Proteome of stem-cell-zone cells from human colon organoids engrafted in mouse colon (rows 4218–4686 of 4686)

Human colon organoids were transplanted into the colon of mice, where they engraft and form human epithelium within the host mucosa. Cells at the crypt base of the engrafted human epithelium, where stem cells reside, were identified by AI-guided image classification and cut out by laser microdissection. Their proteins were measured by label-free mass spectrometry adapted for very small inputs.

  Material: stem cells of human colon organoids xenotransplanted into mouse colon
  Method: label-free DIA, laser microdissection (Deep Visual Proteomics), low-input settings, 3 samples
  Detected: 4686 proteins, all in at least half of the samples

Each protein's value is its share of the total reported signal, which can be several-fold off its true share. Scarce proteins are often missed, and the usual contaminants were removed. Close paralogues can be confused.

rank,symbol,abundance (ppm)
4218,ADAM17,21
4219,MDP1,21
4220,ANO9,21
4221,MDC1,21
4222,SNX30,21
4223,UCK2,21
4224,FAM3A,21
4225,PDK2,21
4226,TAB1,21
4227,CALCOCO2,21
4228,MYCBP2,20
4229,EFEMP1,20
4230,DHX32,20
4231,NOC4L,20
4232,TPCN1,20
4233,GBP1,20
4234,NOL11,20
4235,HDHD2,20
4236,OXR1,20
4237,MED23,20
4238,SMAD4,20
4239,PPAN,20
4240,TMBIM6,20
4241,MNAT1,20
4242,CHMP5,20
4243,BRAP,20
4244,KCTD10,20
4245,SEC22A,20
4246,DPCD,20
4247,NME6,20
4248,ELP2,20
4249,POLR3E,20
4250,TNIP1,20
4251,DDX19B,20
4252,EIF4E2,20
4253,ZPR1,20
4254,RNF170,20
4255,DTNA,20
4256,SMC5,20
4257,PLTP,20
4258,ENPP4,20
4259,CCDC186,20
4260,DNAAF10,20
4261,STK3,20
4262,COMMD7,20
4263,DICER1,20
4264,TIGAR,20
4265,ITSN1,20
4266,EBAG9,20
4267,TCIRG1,20
4268,DNAJC1,20
4269,DCAF8,20
4270,NOL10,20
4271,ENGASE,20
4272,UBFD1,20
4273,CLCN2,20
4274,MED16,19
4275,DDA1,19
4276,MED18,19
4277,VPS37B,19
4278,IGF1R,19
4279,CCDC88C,19
4280,RAB20,19
4281,SUDS3,19
4282,SMG1,19
4283,GDPD3,19
4284,ERAP2,19
4285,B3GAT3,19
4286,CEP170B,19
4287,OGFR,19
4288,ATP5MJ,19
4289,MCMBP,19
4290,ATG16L1,19
4291,SLC1A4,19
4292,ADAP1,19
4293,FASTKD2,19
4294,ABT1,19
4295,MTMR1,19
4296,PRUNE1,19
4297,TRIM3,19
4298,WIZ,19
4299,UBR7,19
4300,SP100,19
4301,PEA15,19
4302,HDDC3,19
4303,OMA1,19
4304,PIK3C2B,19
4305,ATXN2,19
4306,KNTC1,19
4307,RWDD1,19
4308,MPP1,19
4309,NOX1,19
4310,PNPLA6,19
4311,NEDD4,19
4312,TBC1D5,19
4313,MAPKAPK2,19
4314,RICTOR,19
4315,DVL2,19
4316,METTL17,19
4317,REEP3,19
4318,ANAPC1,19
4319,ALG8,19
4320,ELP3,19
4321,IRF2BP1,18
4322,TOE1,18
4323,RINT1,18
4324,C17orf75,18
4325,GCHFR,18
4326,C6orf47,18
4327,SOS1,18
4328,RBM34,18
4329,NDC80,18
4330,BRAT1,18
4331,UBAP2,18
4332,ITPKA,18
4333,SLC25A15,18
4334,IPO8,18
4335,PEX6,18
4336,SPC24,18
4337,LDB1,18
4338,HERC2,18
4339,FNTB,18
4340,TOX4,18
4341,F3,18
4342,FAM91A1,18
4343,MAP4K5,18
4344,LDHD,18
4345,TAMM41,18
4346,PAAF1,18
4347,SAT2,18
4348,CCNB1,18
4349,LLGL1,18
4350,ACTR10,18
4351,C1orf122,18
4352,NIFK,18
4353,TNS2,18
4354,LY75,18
4355,CGGBP1,18
4356,SUGP2,18
4357,NT5C1A,18
4358,GUK1,18
4359,TBC1D8B,18
4360,ATG5,18
4361,NUBP2,18
4362,EDEM3,18
4363,LACTB2,18
4364,UTP25,18
4365,PLEKHF2,18
4366,STX17,18
4367,BCL2L15,18
4368,UBQLN2,18
4369,OCLN,17
4370,C19orf25,17
4371,FANCI,17
4372,PCID2,17
4373,MBOAT2,17
4374,QTRT2,17
4375,MTTP,17
4376,ISY1,17
4377,LRP10,17
4378,ANLN,17
4379,MRPL55,17
4380,FCGRT,17
4381,POLA2,17
4382,MGST1,17
4383,MRPL32,17
4384,RPUSD2,17
4385,RAP2A,17
4386,FN3K,17
4387,CYP2J2,17
4388,MAP3K20,17
4389,ZFAND6,17
4390,TRIM47,17
4391,TFEB,17
4392,MB,17
4393,SHARPIN,17
4394,ERLEC1,17
4395,CCZ1B/CCZ1,17
4396,MAEA,17
4397,PACS1,17
4398,BUD31,17
4399,EIF2D,17
4400,BOLA3,17
4401,UBR3,17
4402,ANAPC5,17
4403,ATP6V0D2,17
4404,MORC2,17
4405,NOL9,17
4406,STX3,17
4407,FAM98C,17
4408,ZNF687,17
4409,MFSD10,17
4410,YJU2,17
4411,NAA35,17
4412,C19orf53,17
4413,NUDCD3,17
4414,TXN2,17
4415,NGLY1,17
4416,MRPL16,16
4417,SLC26A6,16
4418,EXOC6B,16
4419,SLC25A40,16
4420,CARNMT1,16
4421,AMY1B/AMY1C/AMY1A,16
4422,TRAF7,16
4423,GNL2,16
4424,CERT1,16
4425,CDX1,16
4426,VARS2,16
4427,DPH1,16
4428,SNX8,16
4429,PTGIS,16
4430,ATPAF2,16
4431,CD151,16
4432,CYP20A1,16
4433,ASCC1,16
4434,EPHA2,16
4435,DDX51,16
4436,HOOK2,16
4437,DNAJC5,16
4438,TRAM1,16
4439,INTS14,16
4440,SDE2,16
4441,SYN2,16
4442,MTA1,16
4443,RNASEH2A,16
4444,PTPN12,16
4445,DCAF1,16
4446,ANK2,16
4447,POLD3,16
4448,MARS2,16
4449,GYS1,16
4450,TRIP13,16
4451,MINPP1,16
4452,CIP2A,16
4453,ZNF830,16
4454,PPP6R1,16
4455,RABGAP1L,16
4456,JAK1,16
4457,DENND10,16
4458,TXNDC9,16
4459,RMND1,16
4460,PDE4D,16
4461,MED24,16
4462,KLC2,16
4463,VRK2,16
4464,YTHDF1,16
4465,ANKRD28,15
4466,RBPMS,15
4467,PPT1,15
4468,DUS3L,15
4469,WDR5,15
4470,PHKA2,15
4471,NSMCE3,15
4472,KIF1B,15
4473,PCTP,15
4474,FOXP4,15
4475,DYNLT1,15
4476,KIF13A,15
4477,COQ6,15
4478,PARL,15
4479,FEZ2,15
4480,ARHGEF40,15
4481,TRIM33,15
4482,TRAPPC13,15
4483,DACH1,15
4484,PIK3R4,15
4485,NPC2,15
4486,OSBPL5,15
4487,PPP1R9A,15
4488,TTYH3,15
4489,FAM8A1,15
4490,IMPDH1,15
4491,FAR1,15
4492,STING1,15
4493,AFAP1,15
4494,ALKBH5,15
4495,SLC39A14,15
4496,ELF1,15
4497,INTS2,15
4498,FAM169A,15
4499,MYO19,14
4500,ZNHIT2,14
4501,GET1,14
4502,TPX2,14
4503,OSBPL3,14
4504,GRHL2,14
4505,IQGAP3,14
4506,STAG1,14
4507,DCTN5,14
4508,SH3D19,14
4509,ST6GAL1,14
4510,CACTIN,14
4511,TDRD7,14
4512,USP3,14
4513,CUL7,14
4514,MIB1,14
4515,TRAPPC1,14
4516,CLK3,14
4517,SNX13,14
4518,RBFA,14
4519,CLDN2,14
4520,NDUFAF7,14
4521,TCAF1,14
4522,CTNNA2,14
4523,POLR3F,14
4524,DDX20,14
4525,C1GALT1,14
4526,TMCC3,14
4527,MED12,14
4528,RAD18,14
4529,CDK5,14
4530,NKTR,14
4531,FOSL2,14
4532,CEP43,14
4533,TIMP3,14
4534,AGFG2,14
4535,TBC1D10A,13
4536,AMPD3,13
4537,QRSL1,13
4538,MRPS17,13
4539,BABAM1,13
4540,GEMIN4,13
4541,SOD3,13
4542,UNC13D,13
4543,GUCY1A1,13
4544,HSPA1L,13
4545,UVRAG,13
4546,CDK13,13
4547,SLC4A7,13
4548,NLRX1,13
4549,ADPGK,13
4550,FAM83G,13
4551,FDX2,13
4552,KIF3A,13
4553,YIPF5,13
4554,TOR2A,13
4555,SEPTIN4,13
4556,RTF2,13
4557,CPB2,13
4558,ZDHHC3,13
4559,MIEF1,13
4560,WIPI2,13
4561,BRD3,13
4562,TMEM45B,13
4563,PDSS2,12
4564,PTEN,12
4565,KIF21A,12
4566,KDM2A,12
4567,PABPC3,12
4568,B4GALT5,12
4569,FLCN,12
4570,CTH,12
4571,TRRAP,12
4572,OSBPL2,12
4573,PPIC,12
4574,INTS12,12
4575,CFAP298,12
4576,APLF,12
4577,FASTKD1,12
4578,HIKESHI,12
4579,SFT2D3,12
4580,RAVER2,12
4581,LONP2,12
4582,SLC4A1AP,11
4583,MT-CO3,11
4584,ELP4,11
4585,SMYD3,11
4586,METTL16,11
4587,B3GNT2,11
4588,PITPNM1,11
4589,OSBPL11,11
4590,TMPPE,11
4591,CWH43,11
4592,FBXL18,11
4593,ALG6,11
4594,PDPK1,11
4595,LDHAL6B,11
4596,MED17,11
4597,MCTP2,11
4598,NFRKB,11
4599,TBC1D22B,11
4600,ITGB3,11
4601,CD36,11
4602,LIPE,11
4603,MZT2B,11
4604,AKAP10,11
4605,KLF4,11
4606,NMNAT3,11
4607,UHRF1,10
4608,WDR74,10
4609,WDR91,10
4610,BCL2L14,10
4611,KIF14,10
4612,MTFMT,10
4613,MRPS33,10
4614,RAI1,10
4615,PREPL,10
4616,GINS2,10
4617,NCOA2,10
4618,GFOD1,10
4619,VWA2,10
4620,RNF2,10
4621,HSD3B1,10
4622,PIK3CB,9.9
4623,PIAS2,9.9
4624,IFITM3,9.9
4625,EXOSC1,9.9
4626,VEZF1,9.9
4627,CXorf38,9.8
4628,MSTO1,9.8
4629,ANAPC7,9.8
4630,LYRM7,9.7
4631,SLC35A1,9.7
4632,MARVELD3,9.6
4633,ENTR1,9.6
4634,RIDA,9.6
4635,CDS1,9.5
4636,LEFTY1,9.3
4637,GLMN,9.2
4638,EFR3A,9.2
4639,KRTCAP2,9.1
4640,STX16,9.1
4641,CNOT4,9
4642,MANBA,9
4643,SLC30A5,8.9
4644,RSBN1L,8.9
4645,SUZ12,8.9
4646,ACOX2,8.8
4647,UTP11,8.7
4648,TBC1D10B,8.7
4649,PLPP6,8.6
4650,RSF1,8.5
4651,TRIM14,8.5
4652,SFSWAP,8.5
4653,KIF16B,8.5
4654,NUF2,8.4
4655,WDR7,8.4
4656,LPCAT1,8.4
4657,CAPNS2,8.3
4658,DGKQ,8.1
4659,HSPA13,8.1
4660,ZNF280D,8.1
4661,PSMG3,8
4662,TAPT1,8
4663,RAP1GAP2,7.9
4664,HABP4,7.9
4665,DAAM1,7.9
4666,CAMKK2,7.8
4667,MXRA7,7.8
4668,FANCD2,7.8
4669,SDR16C5,7.5
4670,URB2,7.5
4671,RCCD1,7.3
4672,RDH10,7.3
4673,PTRH1,7.2
4674,KDELR1,7.1
4675,LIG4,6.4
4676,OSBPL1A,6.4
4677,ORC5,6.2
4678,SLC30A6,6.1
4679,SCRN3,5.5
4680,NFYB,5.5
4681,NXPE1,5.3
4682,ZNF592,5.3
4683,YEATS2,5.3
4684,CTU2,5.1
4685,HMCES,4.4
4686,HAUS4,3.1